# MSMEG_4353 (Uncharacterized protein), Mycolicibacterium smegmatis

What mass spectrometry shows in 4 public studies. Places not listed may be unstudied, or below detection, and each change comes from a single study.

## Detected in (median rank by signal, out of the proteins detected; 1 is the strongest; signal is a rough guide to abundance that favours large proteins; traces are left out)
* cultured cells | no. 1500 of 2700 (4 studies, 350 to 2500)

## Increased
* altRP complement vs ΔaltRP mutant, both zinc-limited [Mycolicibacterium smegmatis mc2155 altRP deletion mutant complemented with altRP in trans cultures vs Mycolicibacterium smegmatis mc2155 altRP operon deletion mutant cultures]: quantified only in Complement zinc-limited (n=3)

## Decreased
* heat shock 45 °C for 3 h vs 37 °C, wild type [Mycolicibacterium smegmatis MC2 155 cultures grown in 7H9 medium]: 2.9× (n=3)